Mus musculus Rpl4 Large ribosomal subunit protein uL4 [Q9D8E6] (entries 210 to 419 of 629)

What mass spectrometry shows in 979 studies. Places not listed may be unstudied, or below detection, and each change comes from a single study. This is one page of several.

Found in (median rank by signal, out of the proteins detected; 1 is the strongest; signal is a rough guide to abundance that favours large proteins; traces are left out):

  glomerulus [#270 of 4200 (5 studies, 110 to 780)]
  ileum (Mus musculus with Schistosoma mansoni) [#140 of 1100 (1 study)]
  cultured hippocampal neurons [#280 of 4400 (1 study)]
  KPK cells [#250 of 3700 (1 study)]
  granulosa cells [#240 of 3200 (1 study)]
  liver [#280 of 4500 (97 studies, middle half 210 to 390)]
  peritoneal mast cells [#290 of 4700 (1 study)]
  calvaria [#290 of 4600 (1 study)]
  podocytes [#320 of 5500 (2 studies, 160 to 480)]
  MC3T3 cells [#97 of 480 (1 study)]
  B cells [#340 of 6000 (3 studies, 300 to 390)]
  left atrium [#330 of 5300 (2 studies, 320 to 330)]
  8-cell embryo [#280 of 3900 (2 studies, 250 to 310)]
  skin [#240 of 2600 (4 studies, 130 to 270)]
  right atrium [#350 of 5500 (2 studies, 310 to 380)]
  muscle-tendon junction [#270 of 3400 (1 study)]
  neural retina [#370 of 6200 (2 studies, 340 to 410)]
  colon enterocytes [#180 of 1500 (1 study)]
  colon secretory progenitor cells [#160 of 1100 (1 study)]
  bone marrow neutrophils [#300 of 3700 (4 studies, 140 to 740)]
  brain endothelial cells [#310 of 3700 (6 studies, 230 to 700)]
  oocytes [#230 of 2000 (8 studies, middle half 190 to 310)]
  suprachiasmatic nucleus [#200 of 1500 (1 study)]
  intestinal smooth muscle [#170 of 960 (1 study)]
  kidney glomerulus [#500 of 8800 (1 study)]
  lung [#380 of 5000 (22 studies, middle half 240 to 530)]
  kidney [#380 of 4800 (28 studies, middle half 300 to 520)]
  dentate gyrus [#340 of 3800 (2 studies, 310 to 360)]
  cortical cultures (Mus musculus with Human alphaherpesvirus 1) [#350 of 4100 (1 study)]
  thalamus [#520 of 8800 (1 study)]
  bone marrow stromal cells [#160 of 800 (1 study)]
  epididymal white adipose tissue [#390 of 4800 (5 studies, 200 to 1100)]
  Purkinje cells [#290 of 2600 (1 study)]
  embryonic heart ventricle [#130 of 500 (1 study)]
  muscle [#340 of 3500 (3 studies, 190 to 740)]
  microglia [#430 of 5600 (10 studies, middle half 280 to 760)]
  hippocampal CA pyramidal cell layer [#350 of 3800 (1 study)]
  prefrontal cortex [#430 of 5600 (4 studies, 360 to 550)]
  Renca cells [#180 of 920 (1 study)]
  dorsal root ganglion macrophages [#260 of 1900 (1 study)]
  cornea [#190 of 1000 (2 studies)]
  adipose tissue [#480 of 6500 (1 study)]
  cortico-hippocampal neurons [#370 of 3800 (1 study)]
  thoracic aorta [#400 of 4400 (2 studies, 310 to 490)]
  hepatocytes [#380 of 3900 (5 studies, 120 to 750)]
  testis [#420 of 4800 (10 studies, middle half 240 to 570)]
  pancreatic beta cells [#320 of 2700 (2 studies, 130 to 520)]
  gonadal adipose tissue [#500 of 6400 (1 study)]
  kidney tubules [#480 of 6100 (2 studies, 450 to 510)]
  motor cortex [#280 of 2100 (1 study)]
  skeletal muscle fibers [#240 of 1500 (3 studies, 180 to 1000)]
  intestinal dendritic cells [#150 of 580 (1 study)]
  forebrain [#440 of 4700 (2 studies, 270 to 610)]
  skeletal muscle [#370 of 3200 (16 studies, middle half 240 to 500)]
  pelvis [#510 of 6100 (1 study)]
  extensor digitorum longus muscle [#380 of 3400 (2 studies, 300 to 460)]
  mixed forebrain culture [#380 of 3300 (1 study)]
  cornea (Mus musculus with Homo sapiens) [#190 of 830 (1 study)]
  back skin dermis [#290 of 1900 (1 study)]
  mini-oocytes [#520 of 6000 (1 study)]
  ovary [#570 of 6900 (2 studies, 530 to 610)]
  colon tuft cells [#200 of 830 (1 study)]
  ear dermis [#310 of 2000 (1 study)]
  MII oocytes [#420 of 3800 (4 studies, 270 to 460)]
  right ventricle [#490 of 4800 (4 studies, 370 to 880)]
  forearm bone [#570 of 6400 (1 study)]
  brainstem [#500 of 5000 (2 studies, 220 to 780)]
  late 1-cell embryo [#520 of 5200 (2 studies, 470 to 560)]
  aortic root [#360 of 2400 (1 study)]
  blood myeloid cells [#560 of 6000 (1 study)]
  flexor digitorum brevis muscle [#300 of 1700 (1 study)]
  hippocampal slice culture [#310 of 1800 (1 study)]
  retina [#410 of 3000 (16 studies, middle half 240 to 550)]
  Hoxb8-derived neutrophils [#460 of 3900 (1 study)]
  heart left ventricle [#400 of 2900 (7 studies, 66 to 670)]
  hepatoma cells [#700 of 8600 (1 study)]
  spinal cord [#430 of 3300 (6 studies, 250 to 680)]
  brain [#510 of 4400 (47 studies, middle half 420 to 810)]
  heart [#450 of 3400 (37 studies, middle half 330 to 740)]
  liver sinusoidal endothelial cells [#620 of 6500 (1 study)]
  cortical cultures [#400 of 2700 (2 studies, 380 to 420)]
  dentate gyrus granule cell layer [#480 of 3700 (1 study)]
  forebrain excitatory neurons [#540 of 4700 (1 study)]
  left ventricle [#540 of 4600 (7 studies, 230 to 970)]
  subcutaneous white adipose tissue [#620 of 6100 (3 studies, 300 to 680)]
  late 2-cell embryo [#580 of 5200 (2 studies, 570 to 600)]
  cone photoreceptors [#270 of 1100 (1 study)]
  tear fluid [#300 of 1300 (2 studies, 240 to 370)]
  intestine [#650 of 6000 (4 studies, 260 to 1400)]
  triceps brachii muscle [#380 of 2000 (1 study)]
  midbrain [#600 of 5100 (1 study)]
  femur [#680 of 6200 (1 study)]
  cerebellum [#580 of 4500 (10 studies, middle half 370 to 680)]
  cerebral cortex [#580 of 4400 (16 studies, middle half 350 to 780)]
  tendon [#480 of 3000 (2 studies, 400 to 560)]
  blood basophils [#540 of 3700 (1 study)]
  4-cell embryo [#530 of 3600 (2 studies, 430 to 640)]
  middle cerebral artery [#290 of 1100 (1 study)]
  soleus muscle [#530 of 3500 (8 studies, middle half 450 to 660)]
  brown adipose tissue [#550 of 3800 (12 studies, middle half 370 to 650)]
  cardiomyocytes [#360 of 1600 (4 studies, 290 to 590)]
  oocytes and preimplantation embryos [#490 of 2600 (1 study)]
  full-grown oocytes [#540 of 3200 (2 studies, 420 to 670)]
  aortic arch [#400 of 1700 (3 studies, 240 to 630)]
  striatum [#660 of 4700 (11 studies, middle half 600 to 810)]
  lung endothelial cells [#290 of 900 (1 study)]
  1-cell embryo [#490 of 2500 (1 study)]
  cortex [#570 of 3400 (4 studies, 490 to 4000)]
  hippocampus [#640 of 4200 (45 studies, middle half 480 to 860)]
  sperm [#650 of 4200 (3 studies, 480 to 760)]
  cecal submucosal edema [#460 of 2100 (1 study)]
  heart endothelial cells [#300 of 820 (1 study)]
  blood plasma [#510 of 2400 (1 study)]
  cerebral microvessels [#500 of 2300 (1 study)]
  activated T cells [#500 of 2300 (1 study)]
  morula [#540 of 2400 (4 studies, 230 to 1400)]
  dendritic cells [#260 of 560 (1 study)]
  frontal cortex [#810 of 5400 (2 studies, 730 to 890)]
  lung neutrophils [#700 of 4000 (2 studies, 600 to 790)]
  quadriceps muscle [#620 of 3100 (3 studies, 360 to 1300)]
  circle of Willis [#710 of 4000 (1 study)]
  medial prefrontal cortex [#560 of 2400 (1 study)]
  periodontal ligament [#260 of 500 (1 study)]
  tibialis anterior muscle [#500 of 1900 (4 studies, 210 to 880)]
  hypothalamus [#740 of 3900 (9 studies, middle half 700 to 1400)]
  olfactory bulb [#730 of 3600 (3 studies, 180 to 1600)]
  2-cell embryo [#580 of 2200 (1 study)]
  skeletal muscle endothelial cells [#350 of 810 (1 study)]
  ventral tegmental area [#720 of 3200 (1 study)]
  gastrocnemius muscle [#710 of 3100 (6 studies, 320 to 1000)]
  astrocytes [#1100 of 6800 (2 studies, 420 to 1800)]
  brain interstitial fluid [#310 of 510 (1 study)]
  sciatic nerve [#1000 of 5500 (6 studies, 260 to 1700)]
  bronchoalveolar lavage fluid [#590 of 1900 (2 studies, 490 to 690)]
  small mesenteric artery [#450 of 1100 (1 study)]
  MH22a cells [#1100 of 6300 (1 study)]
  lacrimal gland [#540 of 1500 (1 study)]
  visceral adipose tissue [#1100 of 6300 (2 studies, 1000 to 1200)]
  heart infarct border zone [#780 of 2900 (1 study)]
  diaphragm [#1200 of 6100 (1 study)]
  synovial fluid [#660 of 2000 (1 study)]
  aorta [#910 of 3600 (5 studies, 470 to 1100)]
  saliva [#840 of 2700 (1 study)]
  cochlea [#580 of 1300 (1 study)]
  subcutaneous adipose tissue [#1300 of 6200 (2 studies, 1200 to 1300)]
  gonadal white adipose tissue [#530 of 1000 (1 study)]
  nucleus accumbens [#740 of 1900 (3 studies, 680 to 1200)]
  monocytic MDSCs [#820 of 1900 (1 study)]
  skin fibroblasts [#1400 of 5400 (1 study)]
  renal proximal tubule cells [#980 of 2000 (1 study)]
  superior mesenteric artery [#1200 of 2400 (1 study)]
  cerebrospinal fluid [#1200 of 2000 (2 studies, 1100 to 1300)]
  rectus femoris muscle [#1500 of 2700 (1 study)]
  mammary xenograft tumor (Homo sapiens with Mus musculus) [#2600 of 8100 (1 study)]
  urine [#1300 of 2000 (1 study)]
  hippocampal graft (Homo sapiens with Mus musculus) [#3600 of 7600 (1 study)]

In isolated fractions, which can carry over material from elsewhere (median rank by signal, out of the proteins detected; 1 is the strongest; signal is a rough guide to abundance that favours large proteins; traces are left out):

  embryonic stem cells, ribosome-associated proteins [#2 of 730 (1 study)]
  forebrain, ribosome-enriched fraction [#3 of 400 (1 study)]
  embryonic stem cells, ribosome pellet [#5 of 730 (1 study)]
  embryonic tissues, ribosomes [#5 of 570 (1 study)]
  neocortex, polysomes [#10 of 2000 (1 study)]
  macrophages, ribosomes [#9 of 1400 (1 study)]
  RAW264.7 osteoclast-like cells, extracellular vesicles [#7 of 610 (1 study)]
  neocortex, 80S ribosomes [#18 of 2200 (1 study)]
  pluripotent stem cells, chromatin [#29 of 5600 (1 study)]
  testis, 80S ribosomes [#16 of 1400 (1 study)]
  C2C12 cells, cytoplasm [#36 of 6900 (1 study)]
  B16-F10 cells, protein aggregates [#18 of 1400 (1 study)]
  RAW264.7 cells, exosomes [#16 of 790 (1 study)]
  embryonic stem cells, mitotic chromosomes [#32 of 3100 (1 study)]
  kidney, ribosomes [#12 of 310 (1 study)]
  Engelbreth-Holm-Swarm sarcoma, extracellular matrix [#29 of 1600 (1 study)]
  cortical neurons, membranes [#32 of 1900 (1 study)]
  bone marrow, cytoplasm [#63 of 7300 (1 study)]
  4T1 cells, small extracellular vesicles [#49 of 3300 (2 studies, 26 to 72)]
  pancreas, extracellular matrix-enriched fraction [#32 of 1200 (1 study)]
  embryonic stem cells, cytosol [#54 of 3300 (1 study)]
  brain, extracellular vesicles [#45 of 2300 (2 studies, 23 to 67)]
  brain, ribosomes [#18 of 340 (1 study)]
  frontal cortex, synaptosomes [#56 of 3000 (1 study)]
  small intestinal epithelial cells, cytosol [#79 of 4900 (1 study)]
  splenic dendritic cells, intracellular compartment [#43 of 1500 (1 study)]
  MC3T3-E1 cells, matrix vesicles [#48 of 1600 (1 study)]
  MH-S cells, extracellular vesicles [#78 of 4300 (1 study)]
  cortical neuron soma, soma [#96 of 5800 (1 study)]
  mesothelial cells, cytosol [#82 of 4200 (1 study)]
  leptotene/zygotene spermatocytes, chromatin [#52 of 1700 (1 study)]
  bone marrow, membranes [#120 of 8500 (1 study)]
  liver, ribosomes [#22 of 280 (1 study)]
  pancreas, extracellular matrix [#20 of 200 (1 study)]
  thymus, ribosomes [#22 of 230 (1 study)]
  mesothelial cells, membranes [#110 of 6000 (1 study)]
  embryonic stem cells, nucleus [#98 of 4200 (3 studies, 19 to 140)]
  Neuro-2a cells, soluble fraction [#55 of 1300 (1 study)]
  primary hepatocytes, culture medium [#85 of 2900 (1 study)]
  J774 macrophages, light membranes [#89 of 3100 (1 study)]
  pancreas, peptide fraction (molecular weight cut-off filtrate) [#37 of 510 (1 study)]
  hepatic stellate cells, cytosol [#92 of 3100 (1 study)]
  liver, post-nuclear supernatant [#100 of 3800 (1 study)]
  dermal microvascular endothelial cells, extracellular vesicles [#97 of 3300 (1 study)]
  embryonic fibroblasts, membranes [#100 of 3700 (1 study)]
  iKras PDAC cells, RNA-bound proteins (OOPS interface) [#81 of 2200 (1 study)]
  stem cells, chromatin [#110 of 4300 (1 study)]
  iKras PDAC cells, OOPS organic phase [#90 of 2600 (1 study)]
  Neuro-2a cells, insoluble fraction [#54 of 800 (1 study)]
  4T1 cells, extracellular vesicles [#64 of 1100 (1 study)]
  pachytene/diplotene/diakinesis spermatocytes, chromatin [#88 of 2000 (1 study)]
  embryonic stem cells, acid-extracted histones [#54 of 720 (2 studies, 37 to 70)]
  small intestinal epithelial cells, membranes [#160 of 6400 (1 study)]
  C2C12 cells, nucleus [#160 of 5800 (1 study)]